Cricetulus griseus I79_020139 (Neudesin)

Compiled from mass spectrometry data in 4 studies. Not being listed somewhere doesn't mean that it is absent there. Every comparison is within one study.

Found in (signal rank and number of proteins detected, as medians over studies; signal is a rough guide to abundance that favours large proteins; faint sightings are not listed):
CHO-K1GS cells: #980 of 4700 (1 study)
CHO-K1 cells: #2000 of 4400 (3 studies, 1800 to 2500)

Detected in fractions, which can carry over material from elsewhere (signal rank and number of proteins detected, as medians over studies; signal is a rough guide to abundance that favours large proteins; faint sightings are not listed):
CHO cells, subcellular fractions pooled: #830 of 4600 (1 study)

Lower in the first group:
stationary phase (168 h) vs exponential growth phase (96 h), in non-antibody-producing CHO-K1GS cells grown in shake-flask culture: 1.6× (n=4)